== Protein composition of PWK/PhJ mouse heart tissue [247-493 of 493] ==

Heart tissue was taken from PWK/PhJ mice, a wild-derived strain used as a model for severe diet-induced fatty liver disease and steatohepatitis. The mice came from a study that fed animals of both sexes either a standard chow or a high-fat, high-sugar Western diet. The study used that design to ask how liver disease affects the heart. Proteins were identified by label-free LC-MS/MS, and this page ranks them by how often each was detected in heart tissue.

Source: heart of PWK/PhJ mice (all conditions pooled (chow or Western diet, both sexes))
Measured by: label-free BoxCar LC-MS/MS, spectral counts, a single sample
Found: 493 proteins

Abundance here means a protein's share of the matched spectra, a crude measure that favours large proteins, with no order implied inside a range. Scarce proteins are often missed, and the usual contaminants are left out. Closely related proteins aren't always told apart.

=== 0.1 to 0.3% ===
Acta1 (Actin, alpha skeletal muscle); Ca2 (Carbonic anhydrase 2); Fgb (Fibrinogen beta chain); Hsp90b1 (Endoplasmin); Myh11 (Myosin-11); Ndufa12 (NADH dehydrogenase [ubiquinone] 1 alpha subcomplex subunit 12); Pcca (Propionyl-CoA carboxylase alpha chain, mitochondrial); Pdia3 (Protein disulfide-isomerase A3); Rpl13 (Large ribosomal subunit protein eL13); Slc25a5 (ADP/ATP translocase 2).

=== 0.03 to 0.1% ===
Acaa1b (3-ketoacyl-CoA thiolase B, peroxisomal); Acot1 (Acyl-coenzyme A thioesterase 1); Acot13 (Acyl-coenzyme A thioesterase 13); Acss1 (Acetyl-coenzyme A synthetase 2-like, mitochondrial); Acyp2 (Acylphosphatase-2); Adipoq (Adiponectin); Adk (Adenosine kinase); Adss1 (Adenylosuccinate synthetase isozyme 1); Afg3l2 (Mitochondrial inner membrane m-AAA protease component AFG3L2); Ahcy (Adenosylhomocysteinase); Ahsg (Alpha-2-HS-glycoprotein); Ak2 (Adenylate kinase 2, mitochondrial); Ak3 (GTP:AMP phosphotransferase AK3, mitochondrial); Akr1b10 (aldose reductase); Aldh1l1 (Cytosolic 10-formyltetrahydrofolate dehydrogenase); Aldh5a1 (Succinate-semialdehyde dehydrogenase, mitochondrial); Anp32a (Acidic leucine-rich nuclear phosphoprotein 32 family member A); Apoa4 (Apolipoprotein A-IV); Apobec2 (C->U-editing enzyme APOBEC-2); Apoo (MICOS complex subunit Mic26); Apool (MICOS complex subunit Mic27); Arg1 (Arginase-1); Arhgdia (Rho GDP-dissociation inhibitor 1); Atp1b1 (Sodium/potassium-transporting ATPase subunit beta-1); Atp5f1d (ATP synthase F(1) complex subunit delta, mitochondrial); Atp5f1e (ATP synthase F(1) complex subunit epsilon, mitochondrial); Atp5if1 (ATPase inhibitor, mitochondrial); Atp5mf (ATP synthase F(0) complex subunit f, mitochondrial); Atp5mg (ATP synthase F(0) complex subunit g, mitochondrial).
Atp5mj (ATP synthase F(0) complex subunit j, mitochondrial); Bag3 (BAG family molecular chaperone regulator 3); Bcat2 (Branched-chain-amino-acid aminotransferase, mitochondrial); Blvrb (Flavin reductase (NADPH)); Bsg (Basigin); C1qbp (Complement component 1 Q subcomponent-binding protein, mitochondrial); C3 (Complement C3); Ca3 (Carbonic anhydrase 3); Calm1 (Calmodulin-1); Cav1 (Caveolin-1); Cavin4 (Caveolae-associated protein 4); Cbr4 (3-oxoacyl-[acyl-carrier-protein] reductase); Cct4 (T-complex protein 1 subunit delta); Cdh13 (Cadherin-13); Cdh2 (Cadherin-2); Ces1c (Carboxylesterase 1C); Cfl1 (Cofilin-1); Cisd1 (CDGSH iron-sulfur domain-containing protein 1); Ckb (Creatine kinase B-type); Clybl (Citramalyl-CoA lyase, mitochondrial); Col1a1 (Collagen alpha-1(I) chain); Col1a2 (Collagen alpha-2(I) chain); Comt (Catechol O-methyltransferase); Coq6 (Ubiquinone biosynthesis monooxygenase COQ6, mitochondrial); Cox6a2 (Cytochrome c oxidase subunit 6A2, mitochondrial); Cox7a1 (Cytochrome c oxidase subunit 7A1, mitochondrial); Cox7a2 (Cytochrome c oxidase subunit 7A2, mitochondrial); Cox7c (Cytochrome c oxidase subunit 7C, mitochondrial); Ctsd (Cathepsin D).
Cyb5r3 (NADH-cytochrome b5 reductase 3); Dbi (Acyl-CoA-binding protein); Dcn (Decorin); Ddt (D-dopachrome decarboxylase); Dmd (Dystrophin); Dpysl2 (Dihydropyrimidinase-related protein 2); Dstn (Destrin); Eci2 (Enoyl-CoA delta isomerase 2); Eef1a1 (Elongation factor 1-alpha 1); Eef1g (Elongation factor 1-gamma); Ehd2 (EH domain-containing protein 2); Eif5a (Eukaryotic translation initiation factor 5A-1); Fabp1 (Fatty acid-binding protein, liver); Fabp5 (Fatty acid-binding protein 5); Fahd1 (Oxaloacetate tautomerase FAHD1, mitochondrial); Fam162a (Protein FAM162A); Fbp1 (Fructose-1,6-bisphosphatase 1); Fech (Ferrochelatase, mitochondrial); Fhl2 (Four and a half LIM domains protein 2); Glo1 (Lactoylglutathione lyase); Gnb2 (Guanine nucleotide-binding protein G(I)/G(S)/G(T) subunit beta-2); Gpd1 (Glycerol-3-phosphate dehydrogenase [NAD(+)], cytoplasmic); Gsta3 (Glutathione S-transferase A3); Gstk1 (Glutathione S-transferase kappa 1); Gstp1 (Glutathione S-transferase P 1); H1-0 (Histone H1.0); Hibadh (3-hydroxyisobutyrate dehydrogenase, mitochondrial); Hint2 (Adenosine 5'-monophosphoramidase HINT2); Hmgb1 (High mobility group protein B1).
Hmgcl (Hydroxymethylglutaryl-CoA lyase, mitochondrial); Hmgcs2 (Hydroxymethylglutaryl-CoA synthase, mitochondrial); Hnrnpa3 (Heterogeneous nuclear ribonucleoprotein A3); Hnrnpk (Heterogeneous nuclear ribonucleoprotein K); Hrc (Histidine-rich calcium-binding protein); Hsd17b4 (Peroxisomal multifunctional enzyme type 2); Hsd17b8 ((3R)-3-hydroxyacyl-CoA dehydrogenase); Hspb6 (Heat shock protein beta-6); Hspb7 (Heat shock protein beta-7); Hspb8 (Heat shock protein beta-8); Hspe1 (10 kDa heat shock protein, mitochondrial); Iars2 (Isoleucine--tRNA ligase, mitochondrial); Idh1 (Isocitrate dehydrogenase [NADP] cytoplasmic); Igkc (Immunoglobulin kappa constant); Jph2 (Junctophilin-2); Jup (Junction plakoglobin); Kng1 (Kininogen-1); Lamb1 (Laminin subunit beta-1); Lap3 (Cytosol aminopeptidase); Letm1 (Mitochondrial proton/calcium exchanger protein); Lrpprc (Leucine-rich PPR motif-containing protein, mitochondrial); Lum (Lumican); Map4 (Microtubule-associated protein 4); Mapre2 (Microtubule-associated protein RP/EB family member 2); Mat1a (S-adenosylmethionine synthase isoform type-1); Me1 (NADP-dependent malic enzyme); Me3 (NADP-dependent malic enzyme, mitochondrial); Mmut (Methylmalonyl-CoA mutase, mitochondrial); Mpc2 (Mitochondrial pyruvate carrier 2).
Mtco2 (Cytochrome c oxidase subunit 2); Myh9 (Myosin-9); Myl6 (Myosin light polypeptide 6); Mylk3 (Myosin light chain kinase 3); Naca (Nascent polypeptide-associated complex subunit alpha, muscle-specific form); Ndrg2 (Protein NDRG2); Ndufa13 (NADH dehydrogenase [ubiquinone] 1 alpha subcomplex subunit 13); Ndufa2 (NADH dehydrogenase [ubiquinone] 1 alpha subcomplex subunit 2); Ndufa4 (Cytochrome c oxidase subunit NDUFA4); Ndufa5 (NADH dehydrogenase [ubiquinone] 1 alpha subcomplex subunit 5); Ndufab1 (Acyl carrier protein, mitochondrial); Ndufb1 (NADH dehydrogenase [ubiquinone] 1 beta subcomplex subunit 1); Ndufb3 (NADH dehydrogenase [ubiquinone] 1 beta subcomplex subunit 3); Ndufb4 (NADH dehydrogenase [ubiquinone] 1 beta subcomplex subunit 4); Ndufb5 (NADH dehydrogenase [ubiquinone] 1 beta subcomplex subunit 5, mitochondrial); Ndufb8 (NADH dehydrogenase [ubiquinone] 1 beta subcomplex subunit 8, mitochondrial); Ndufc2 (NADH dehydrogenase [ubiquinone] 1 subunit C2); Ndufs5 (NADH dehydrogenase [ubiquinone] iron-sulfur protein 5); Ndufs6 (NADH dehydrogenase [ubiquinone] iron-sulfur protein 6, mitochondrial); Ndufs7 (NADH dehydrogenase [ubiquinone] iron-sulfur protein 7, mitochondrial); Nexn (Nexilin); Nid1 (Nidogen-1); Npm1 (Nucleophosmin); Opa1 (Dynamin-like GTPase OPA1, mitochondrial); Pcbp1 (Poly(rC)-binding protein 1); Pccb (Propionyl-CoA carboxylase beta chain, mitochondrial); Pfn1 (Profilin-1); Pgam1 (Phosphoglycerate mutase 1); Plin4 (Perilipin-4).
Ppa2 (Inorganic pyrophosphatase 2, mitochondrial); Ppia (Peptidyl-prolyl cis-trans isomerase A); Ppif (Peptidyl-prolyl cis-trans isomerase F, mitochondrial); Ppp2r1a (Serine/threonine-protein phosphatase 2A 65 kDa regulatory subunit A alpha isoform); Prdx3 (Thioredoxin-dependent peroxide reductase, mitochondrial); Prkar1a (cAMP-dependent protein kinase type I-alpha regulatory subunit); Prps1 (Ribose-phosphate pyrophosphokinase 1); Psap (Prosaposin); Psma1 (Proteasome subunit alpha type-1); Ptms (Parathymosin); Qdpr (Dihydropteridine reductase); Rack1 (Small ribosomal subunit protein RACK1); Ran (GTP-binding nuclear protein Ran); Rap1a (Ras-related protein Rap-1A); Rgn (Regucalcin); Rhoa (Transforming protein RhoA); Rida (2-iminobutanoate/2-iminopropanoate deaminase); Rpl10 (Large ribosomal subunit protein uL16); Rpl10a (Large ribosomal subunit protein uL1); Rpl13a (Large ribosomal subunit protein uL13); Rpl15 (Large ribosomal subunit protein eL15); Rpl18 (Large ribosomal subunit protein eL18); Rpl19 (Large ribosomal subunit protein eL19); Rpl21 (Large ribosomal subunit protein eL21); Rpl23a (Large ribosomal subunit protein uL23); Rpl24 (Large ribosomal subunit protein eL24); Rpl26 (Large ribosomal subunit protein uL24); Rpl27a (Large ribosomal subunit protein uL15); Rpl28 (Large ribosomal subunit protein eL28).
Rpl31 (Large ribosomal subunit protein eL31); Rpl32 (Large ribosomal subunit protein eL32); Rpl35a (Large ribosomal subunit protein eL33); Rpl3l (Large ribosomal subunit protein uL3-like); Rpl4 (Large ribosomal subunit protein uL4); Rpl5 (Large ribosomal subunit protein uL18); Rpl7 (Large ribosomal subunit protein uL30); Rpl7a (Large ribosomal subunit protein eL8); Rpl8 (Large ribosomal subunit protein uL2); Rps10 (Small ribosomal subunit protein eS10); Rps13 (Small ribosomal subunit protein uS15); Rps15 (Small ribosomal subunit protein uS19); Rps16 (Small ribosomal subunit protein uS9); Rps17 (Small ribosomal subunit protein eS17); Rps18 (Small ribosomal subunit protein uS13); Rps19 (Small ribosomal subunit protein eS19); Rps2 (Small ribosomal subunit protein uS5); Rps20 (Small ribosomal subunit protein uS10); Rps25 (Small ribosomal subunit protein eS25); Rps26 (Small ribosomal subunit protein eS26); Rps3 (Small ribosomal subunit protein uS3); Rps3a (Small ribosomal subunit protein eS1); Rps4x (Small ribosomal subunit protein eS4); Rps5 (Small ribosomal subunit protein uS7); Rps6 (Small ribosomal subunit protein eS6); Rps9 (Small ribosomal subunit protein uS4); Rpsa (Small ribosomal subunit protein uS2); Samm50 (Sorting and assembly machinery component 50 homolog); Selenbp1 (Methanethiol oxidase).
Serbp1 (SERPINE1 mRNA-binding protein 1); Serpina1d (Alpha-1-antitrypsin 1-4); Serpina3k (Serine protease inhibitor A3K); Serpinb6 (Serpin B6); Serpinc1 (Antithrombin-III); Serpinh1 (Serpin H1); Sh3bgr (SH3 domain-binding glutamic acid-rich protein); Slc25a20 (Mitochondrial carnitine/acylcarnitine carrier protein); Slmap (Sarcolemmal membrane-associated protein); Smpx (Small muscular protein); Snta1 (Alpha-1-syntrophin); Sord (Sorbitol dehydrogenase); Spr (Sepiapterin reductase); Tagln (Transgelin); Tagln2 (Transgelin-2); Taldo1 (Transaldolase); Tcap (Telethonin); Tfam (Transcription factor A, mitochondrial); Tgm2 (Protein-glutamine gamma-glutamyltransferase 2); Tkt (Transketolase); Tln1 (Talin-1); Tmod1 (Tropomodulin-1); Tpt1 (Translationally-controlled tumor protein); Tsfm (Elongation factor Ts, mitochondrial); Tubb5 (Tubulin beta-5 chain); Uba52 (Ubiquitin-ribosomal protein eL40 fusion protein); Ube2n (Ubiquitin-conjugating enzyme E2 N); Ugp2 (UTP--glucose-1-phosphate uridylyltransferase); Uqcr10 (Cytochrome b-c1 complex subunit 9).
Vapa (Vesicle-associated membrane protein-associated protein A); Vapb (Vesicle-associated membrane protein-associated protein B); Vwa8 (von Willebrand factor A domain-containing protein 8); Wdr1 (WD repeat-containing protein 1); Ywhaz (14-3-3 protein zeta/delta).